== Peptidase A1 domain-containing protein (B4FRC6), Zea mays ==

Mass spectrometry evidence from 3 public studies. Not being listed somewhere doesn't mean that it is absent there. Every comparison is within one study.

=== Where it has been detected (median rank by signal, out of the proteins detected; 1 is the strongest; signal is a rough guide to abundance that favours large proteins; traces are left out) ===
- leaf: rank 100 of 1500 (1 study)
- callus: rank 200 of 1400 (1 study)

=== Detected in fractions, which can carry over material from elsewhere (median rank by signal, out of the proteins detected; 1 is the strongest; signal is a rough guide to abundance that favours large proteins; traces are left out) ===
- root, soluble fraction: rank 300 of 1100 (1 study)

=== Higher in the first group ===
- callus induced from immature embryo (one month) vs immature embryo [callus induced in culture from immature zygotic embryos of maize Tuxpeño VS-535 vs immature zygotic embryos of maize Tuxpeño VS-535]: quantified only in Callus from immature (n=3)
- callus induced from mature embryo (one month) vs mature embryo [callus induced in culture from mature zygotic embryos of maize Tuxpeño VS-535 vs mature zygotic embryos of maize Tuxpeño VS-535]: quantified only in Callus from mature (n=3)

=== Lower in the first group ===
- PEG osmotic stress vs control in tolerant line [leaves of popcorn maize seedlings of the osmotic-tolerant inbred line 1824-2]: 2.3-fold (n=3)
- PEG osmotic stress vs control in sensitive line [leaves of popcorn maize seedlings of the osmotic-sensitive inbred line 1877-3]: 3.3-fold (n=3)